**Uncharacterized protein (OsJ_16920), Oryza sativa [B9FGI8]**

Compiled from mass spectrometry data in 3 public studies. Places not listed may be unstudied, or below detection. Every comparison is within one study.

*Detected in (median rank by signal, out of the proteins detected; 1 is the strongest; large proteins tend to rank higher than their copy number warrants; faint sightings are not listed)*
leaf: #3900 of 7700 (2 studies, 3800 to 4000)
seed: #3700 of 6000 (1 study)

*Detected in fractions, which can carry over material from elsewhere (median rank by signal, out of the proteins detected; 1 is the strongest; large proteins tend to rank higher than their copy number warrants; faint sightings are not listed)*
etiolated seedling, plasma membrane: #120 of 1500 (1 study)

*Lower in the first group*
150 mM NaCl (12 h) vs untreated — leaves of two-week-old hydroponically grown rice plants — 2.1× (n=3)